Serine hydroxymethyltransferase, cytosolic (SHMT1) in Homo sapiens (entries 1 to 269 of 809)

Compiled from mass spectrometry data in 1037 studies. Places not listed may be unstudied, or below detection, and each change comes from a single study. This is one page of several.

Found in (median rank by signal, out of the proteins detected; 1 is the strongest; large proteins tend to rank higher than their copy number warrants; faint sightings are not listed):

- kidney tubulointerstitium — #91 of 6800 (1 study)
- kidney tubules — #100 of 5000 (1 study)
- liver — #120 of 4700 (21 studies, middle half 86 to 160)
- kidney cortex — #120 of 4600 (2 studies, 100 to 150)
- hepatocytes — #120 of 3500 (7 studies, 89 to 300)
- primary hepatocytes — #160 of 4900 (3 studies, 55 to 270)
- liver perfusate — #30 of 170 (1 study)
- tubulointerstitium — #93 of 1300 (1 study)
- kidney — #140 of 2700 (10 studies, middle half 120 to 170)
- anterior lens capsule — #260 of 5500 (1 study)
- bile — #160 of 2000 (2 studies, 140 to 180)
- liver microtissues — #150 of 1300 (1 study)
- hepatocyte spheroids — #240 of 3200 (3 studies, 140 to 250)
- liver spheroids — #260 of 3700 (2 studies, 190 to 330)
- cervical squamous cell carcinoma cells — #410 of 6300 (1 study)
- LS180 cells — #720 of 11000 (1 study)
- iris — #390 of 2800 (1 study)
- glomeruli — #330 of 1900 (3 studies, 230 to 1000)
- small intestine epithelium — #230 of 890 (1 study)
- HepaRG cells — #380 of 2200 (3 studies, 370 to 440)
- COR-L24 cells — #740 of 8500 (1 study)
- tear fluid — #410 of 2400 (7 studies, 240 to 670)
- tear fluid and conjunctival cells — #280 of 1100 (1 study)
- osteosarcoma cells — #740 of 7100 (1 study)
- HUVEC-CS cells — #700 of 5900 (1 study)
- prostate tumor orthograft (Homo sapiens with Mus musculus) — #500 of 3000 (1 study)
- adipocytes — #580 of 3700 (2 studies, 160 to 990)
- pancreatic stellate cells — #640 of 4200 (1 study)
- BT-20 cells — #790 of 6000 (2 studies, 630 to 940)
- metastatic pancreatic ductal adenocarcinoma tumor — #850 of 7000 (1 study)
- KARPAS-45 cells — #620 of 3400 (1 study)
- UMRC-2 cells — #530 of 2400 (1 study)
- U251 cells — #800 of 5400 (3 studies, 580 to 1800)
- ocular surface — #440 of 1600 (1 study)
- glomerulus — #630 of 2900 (2 studies, 540 to 730)
- SW1463 cells — #1100 of 8600 (1 study)
- jejunal enterocytes — #930 of 6200 (1 study)
- jejunal mucosa — #970 of 6400 (1 study)
- urine — #510 of 1700 (8 studies, middle half 400 to 710)
- lens — #370 of 880 (2 studies, 280 to 450)
- enteroids — #980 of 6300 (1 study)
- A-498 cells — #930 of 5300 (2 studies, 870 to 990)
- KM12L4a cells — #960 of 5600 (1 study)
- intestinal epithelial cell monolayers — #960 of 5500 (1 study)
- HK-2 cells (Homo sapiens with Severe acute respiratory syndrome coronavirus 2) — #860 of 4300 (1 study)
- LS174T cells — #900 of 4700 (2 studies, 870 to 940)
- RC-K8 cells — #1200 of 7800 (1 study)
- low-grade serous ovarian cancer cells — #800 of 3400 (1 study)
- Caki-2 cells — #640 of 2100 (2 studies, 470 to 800)
- HMC3 cells — #1300 of 8200 (1 study)
- SK-BR-3 cells — #1000 of 5600 (1 study)
- thyroid gland — #880 of 4000 (3 studies, 800 to 1600)
- HBEC3-KT cells — #960 of 4600 (1 study)
- LX-2 cells — #1200 of 7300 (2 studies, 1100 to 1400)
- MKL-1 cells (Homo sapiens with Merkel cell polyomavirus) — #910 of 3900 (1 study)
- LOUCY cells — #880 of 3600 (1 study)
- PNT1A cells — #1100 of 5300 (1 study)
- Caco-2 cells — #1000 of 4900 (6 studies, 640 to 1400)
- renal proximal tubular epithelial cells (Homo sapiens with BK polyomavirus) — #1300 of 7500 (1 study)
- lymphoma cell lines — #1400 of 9100 (1 study)
- Caco-2 cells (Homo sapiens with Severe acute respiratory syndrome coronavirus 2) — #1100 of 5100 (4 studies, 700 to 1500)
- endometrium — #950 of 4000 (1 study)
- blood — #710 of 2200 (2 studies, 400 to 1000)
- Ishikawa cells — #1100 of 5400 (2 studies, 750 to 1500)
- RD cells (Homo sapiens with Enterovirus A71) — #780 of 2600 (1 study)
- renal proximal tubular epithelial cells — #1300 of 7500 (1 study)
- SW1710 cells — #770 of 2500 (1 study)
- LS1034 cells — #1400 of 7900 (1 study)
- liver metastasis — #1300 of 7000 (1 study)
- T24 cells — #1000 of 4400 (4 studies, 560 to 1400)
- jejunal enteroids — #1300 of 6700 (1 study)
- C-28/I2 cells — #980 of 3800 (1 study)
- A549 cells (Homo sapiens with Influenza A virus) — #1300 of 7100 (4 studies, 1200 to 2300)
- BE(2)-C cells — #1400 of 7400 (1 study)
- OE19 cells — #920 of 3200 (1 study)
- PEER cells — #940 of 3400 (1 study)
- A549-hACE2 cells — #1300 of 6700 (1 study)
- HaCaT cells — #920 of 3200 (8 studies, middle half 730 to 1300)
- GP2d cells — #1300 of 6200 (1 study)
- HCCLM3 cells — #1200 of 5800 (1 study)
- SUP-T1 cells — #850 of 2700 (2 studies, 700 to 990)
- RT-112 cells — #830 of 2600 (2 studies, 490 to 1200)
- ACHN cells — #960 of 3400 (1 study)
- WM-266-4 cells — #820 of 2500 (1 study)
- LNCaP cells — #1300 of 6000 (7 studies, 930 to 1600)
- ALL-SIL cells — #950 of 3300 (1 study)
- MCF7-TR cells — #930 of 3100 (1 study)
- SiHa cells — #630 of 1400 (1 study)
- trophectoderm-like cells — #1600 of 8600 (1 study)
- CCRF-CEM cells — #1000 of 3600 (1 study)
- A549-hACE2 cells (Homo sapiens with Severe acute respiratory syndrome coronavirus 2) — #1400 of 6700 (1 study)
- RPMI-8226 cells — #1300 of 6200 (2 studies, 940 to 1700)
- DLD-1 cells — #1100 of 3800 (9 studies, middle half 930 to 1100)
- OECM-1 cells — #1400 of 6700 (1 study)
- metastatic tumor — #780 of 2100 (1 study)
- Huh1 cells — #1300 of 5900 (2 studies, 1200 to 1500)
- MCF7 and T47D cells — #1500 of 7400 (1 study)
- choroid plexus organoids — #1400 of 6300 (1 study)
- Ramos cells — #1200 of 4500 (5 studies, 790 to 1600)
- prostate cancer organoids — #1500 of 7100 (1 study)
- SCC13 cells — #1200 of 4400 (1 study)
- astrocytes — #870 of 2400 (1 study)
- BEAS-2B cells — #1300 of 5100 (2 studies, 1200 to 1300)
- KM12SM cells — #1500 of 6700 (1 study)
- SCaBER cells — #1300 of 5400 (1 study)
- mammary epithelial and breast cancer cell lines — #1200 of 4300 (1 study)
- MCF-7 cells — #1200 of 4600 (33 studies, middle half 820 to 1500)
- HSB-2 cells — #1000 of 3300 (1 study)
- T47D cells — #1200 of 4300 (8 studies, middle half 1100 to 1400)
- HCC1937 cells — #1200 of 4100 (1 study)
- duodenum — #700 of 1500 (1 study)
- Jurkat cells — #1400 of 6200 (17 studies, middle half 1300 to 1800)
- patient-derived tumoroids — #1500 of 6600 (1 study)
- QBI-293 cells — #1500 of 7000 (1 study)
- colon goblet cells — #1500 of 6800 (1 study)
- articular chondrocytes — #1600 of 7200 (1 study)
- U1 cells (Homo sapiens with Human immunodeficiency virus 1) — #1500 of 6400 (1 study)
- OV81.2 cells — #1600 of 7200 (1 study)
- skin dermal-epidermal junction — #570 of 920 (1 study)
- WM239A cells — #1600 of 7200 (1 study)
- Ewing sarcoma xenograft tumors (Homo sapiens with Mus musculus) — #1400 of 5600 (1 study)
- bone marrow reticulocytes — #790 of 1700 (1 study)
- LPS141 cells — #1600 of 6600 (1 study)
- T2 cells — #1300 of 4700 (1 study)
- NCI-H660 cells — #1900 of 9500 (1 study)
- sperm — #980 of 2600 (9 studies, middle half 900 to 1000)
- visceral adipose tissue — #920 of 2300 (3 studies, 360 to 960)
- SW480 cells — #1600 of 6700 (8 studies, middle half 1500 to 2100)
- colon organoids — #1100 of 3300 (3 studies, 960 to 1400)
- bladder cancer cell lines — #1400 of 4900 (1 study)
- SW48 cells — #1100 of 3400 (1 study)
- Hep3B2.1-7 cells — #1600 of 6600 (1 study)
- HLE-B3 cells — #1300 of 4600 (1 study)
- SEM cells — #1800 of 8100 (1 study)
- thrombus — #960 of 2300 (1 study)
- mobilized peripheral blood CD34+ cells — #1800 of 8300 (1 study)
- HPB-ALL cells — #1100 of 3200 (1 study)
- neuroepithelial stem cells — #1100 of 3200 (1 study)
- AC16 cells — #1600 of 6500 (2 studies, 1400 to 1900)
- subcutaneous adipose tissue — #1100 of 3100 (4 studies, 340 to 2100)
- esophagus — #1200 of 3400 (5 studies, 820 to 2200)
- A549 cells (Homo sapiens with Severe acute respiratory syndrome coronavirus 2) — #1300 of 4100 (4 studies, 920 to 1900)
- KM12C cells — #1700 of 6800 (1 study)
- SK-MEL-28 cells — #2200 of 11000 (1 study)
- Flp-In T-REx 293 cells — #1900 of 8300 (1 study)
- HepAD38 cells — #1400 of 4400 (1 study)
- H441 cells — #1800 of 7700 (2 studies, 1700 to 2000)
- melanoma — #1800 of 7300 (3 studies, 1500 to 2500)
- bone marrow mesenchymal stem cells — #1700 of 7100 (1 study)
- retinal pigment epithelium — #1800 of 7100 (1 study)
- 22Rv1 cells — #1500 of 5100 (8 studies, middle half 1300 to 2300)
- A549 cells (Homo sapiens with Influenza B virus) — #1500 of 5300 (1 study)
- hematopoietic stem cells — #1200 of 3500 (1 study)
- BT12 cells — #1000 of 2400 (1 study)
- brown adipocytes — #1200 of 3100 (1 study)
- olfactory mucosa — #1200 of 3300 (1 study)
- intestine — #1000 of 2400 (2 studies, 960 to 1100)
- NCI-H292 cells — #1600 of 6000 (1 study)
- WaGa cells (Homo sapiens with Merkel cell polyomavirus) — #1400 of 4200 (1 study)
- lymph node — #960 of 2000 (1 study)
- imBMEP-A cells — #1300 of 3500 (1 study)
- A549 cells (Homo sapiens with Human adenovirus C serotype 5) — #1600 of 5600 (1 study)
- A375 cells — #1600 of 5800 (13 studies, middle half 1500 to 1900)
- LN-229 cells — #1200 of 2900 (1 study)
- cultured adipocytes — #1700 of 6000 (1 study)
- naive pluripotent stem cells — #1400 of 4300 (1 study)
- NCM460 cells — #800 of 1300 (1 study)
- MDA-MB-231-LM2 cells — #1600 of 5600 (1 study)
- 2-cell embryo — #1700 of 6100 (1 study)
- A549 cells — #1800 of 6300 (27 studies, middle half 1400 to 2000)
- podocytes — #1200 of 2900 (1 study)
- Patu-T cells — #1200 of 2800 (1 study)
- prostate cancer cells — #2000 of 8400 (2 studies, 1500 to 2600)
- trophoblast stem cells — #1600 of 5200 (2 studies, 1400 to 1800)
- HCT116 cells — #1600 of 5300 (31 studies, middle half 1300 to 2000)
- U937 cells — #1600 of 5400 (6 studies, 530 to 2500)
- OVCAR-3 cells — #2100 of 8700 (2 studies, 1300 to 2900)
- C-33 A cells — #830 of 1400 (1 study)
- OPM-2 cells — #2000 of 8100 (1 study)
- HEK293A cells — #1500 of 4400 (1 study)
- ARPE-19 cells — #1800 of 6600 (2 studies, 1600 to 2100)
- 293T cells (Homo sapiens with Severe acute respiratory syndrome coronavirus 2) — #2000 of 7600 (1 study)
- NCI-H1975 cells — #1700 of 5500 (2 studies, 1100 to 2300)
- T cells — #1400 of 4000 (5 studies, 1300 to 2600)
- ovarian tumor — #1900 of 7300 (3 studies, 1700 to 2300)
- thyroid — #1000 of 2000 (2 studies, 910 to 1100)
- low-grade serous ovarian carcinoma cell lines — #1700 of 5500 (1 study)
- KURAMOCHI cells — #1600 of 5100 (1 study)
- thoracic aorta — #1900 of 6800 (1 study)
- transplanted colon organoids — #1600 of 4700 (1 study)
- HEL cells — #1700 of 5500 (1 study)
- NALM-6 cells — #2100 of 8100 (1 study)
- HepG2 cells — #1800 of 6200 (19 studies, middle half 1300 to 2200)
- OE33 cells — #1600 of 4600 (2 studies, 1400 to 1800)
- Panc 10.05 cells — #1700 of 5500 (1 study)
- SaOS-2 cells — #1700 of 5400 (2 studies, 1400 to 2000)
- LM2 cells — #2000 of 7400 (1 study)
- Caki-1 cells — #1200 of 2800 (2 studies, 1200 to 1300)
- NCI-H23 cells — #1700 of 5400 (2 studies, 1100 to 2400)
- epithelial cells — #1300 of 2900 (1 study)
- MDA-MB-415 cells — #1500 of 4000 (1 study)
- platelets — #1400 of 3500 (5 studies, 1200 to 2000)
- AML cells — #1800 of 6000 (3 studies, 1300 to 3800)
- RCC4 cells — #1900 of 6300 (1 study)
- H9 embryonic stem cells — #1600 of 4600 (1 study)
- DAOY cells — #1800 of 5900 (2 studies)
- LP-1 cells — #2200 of 8100 (1 study)
- A673 cells — #1800 of 5900 (2 studies, 1800 to 1900)
- DU145 cells — #1900 of 6200 (2 studies, 1500 to 2300)
- iPSC-derived midbrain progenitor cells — #2000 of 6700 (1 study)
- A549 cells (Homo sapiens with Simian adenovirus Y25 with Severe acute respiratory syndrome coronavirus 2) — #1900 of 6400 (1 study)
- Flp-In 293 cells — #2100 of 7700 (1 study)
- colon — #1600 of 4400 (6 studies, 870 to 1900)
- cartilage chondrocytes — #1300 of 3100 (1 study)
- exocrine pancreas parenchyma — #1900 of 5900 (1 study)
- PeTa cells — #1500 of 3700 (1 study)
- HaCaT cells (Homo sapiens with Human alphaherpesvirus 1) — #1800 of 5800 (1 study)
- pancreas — #1900 of 6200 (3 studies, 780 to 2500)
- giant cell tumor of bone cells — #2100 of 7000 (1 study)
- VCaP cells — #2000 of 6300 (2 studies, 1800 to 2100)
- CD4+ T cells — #2200 of 7700 (2 studies, 1700 to 2600)
- esophageal epithelium — #1200 of 2500 (1 study)
- CD34+ hematopoietic stem/progenitor cells — #2100 of 7000 (1 study)
- colon cancer cells — #1900 of 6100 (1 study)
- MO3.13 cells — #1100 of 1800 (4 studies, 970 to 1400)
- lymph node perfusate — #960 of 1500 (1 study)
- olfactory bulb — #1400 of 3300 (1 study)
- ileum — #1500 of 3500 (1 study)
- honeycomb cyst airway — #1500 of 3500 (1 study)
- semen — #1100 of 1800 (1 study)
- keratinocytes — #1600 of 4200 (5 studies, 960 to 2100)
- hCMEC/D3 cells — #1900 of 5500 (2 studies, 1500 to 2300)
- Merkel cell carcinoma xenograft tumor (Homo sapiens with Mus musculus) — #2600 of 11000 (1 study)
- pancreatic duct-like organoids — #1800 of 5200 (2 studies, 1300 to 2300)
- SNU-C5 cells (Homo sapiens with Escherichia coli) — #2400 of 9100 (1 study)
- MIA PaCa-2 cells — #1800 of 5200 (10 studies, middle half 1600 to 2100)
- breast — #1900 of 5900 (3 studies, 640 to 2800)
- PL45 cells — #1300 of 2500 (1 study)
- iPSC-derived retinal pigment epithelium — #2200 of 7600 (1 study)
- 786-O cells — #1000 of 1600 (1 study)
- germinal vesicle oocytes — #2000 of 6000 (1 study)
- alveolar type 2 epithelial cells — #1300 of 2600 (1 study)
- sputum — #1100 of 1900 (2 studies, 1000 to 1200)
- MDA-MB-468 cells — #2000 of 6200 (4 studies, 1200 to 3300)
- intestinal organoid monolayers (Homo sapiens with microbial community) — #2100 of 6300 (1 study)
- Burkitt lymphoma tumor — #1800 of 4900 (1 study)
- leukemic stem/progenitor cells — #2300 of 7800 (1 study)
- pelvis — #1900 of 5400 (1 study)
- IGROV1 cells — #1900 of 5200 (1 study)
- CaOV3 cells — #1800 of 5000 (1 study)
- appendix — #1200 of 2000 (1 study)
- SKOV3-IP1 cells — #2100 of 6300 (1 study)
- H4 neuroglioma cells — #1500 of 3500 (1 study)
- HEK293 Flp-In cells — #2400 of 8400 (1 study)
- GAMG cells — #2200 of 7000 (2 studies, 1600 to 2700)
- embryonic stem cells — #2400 of 8100 (4 studies, 1400 to 3500)
- HEK293T cells — #2000 of 5700 (33 studies, middle half 1800 to 2700)
- LNCaP-abl cells — #1100 of 1900 (1 study)
- MD55A3 cells — #2300 of 7700 (1 study)
- H460 cells — #2100 of 6500 (1 study)
- glioma stem cells — #2200 of 7000 (3 studies, 2200 to 3100)
- HT-29 cells — #2200 of 7100 (6 studies, 1200 to 2900)
- MM.1S cells — #2000 of 5600 (8 studies, middle half 1600 to 2500)
- MOLT-16 cells — #1500 of 3400 (1 study)
- SW480 and SW620 cells — #1600 of 3700 (1 study)
- RPTEC/TERT1 cells — #1500 of 3300 (2 studies, 1300 to 1800)
- neutrophils — #1500 of 3100 (4 studies, 1200 to 1800)
- H1299 cells — #2300 of 7300 (3 studies, 1500 to 2600)
- AMO-1 cells — #1900 of 5300 (1 study)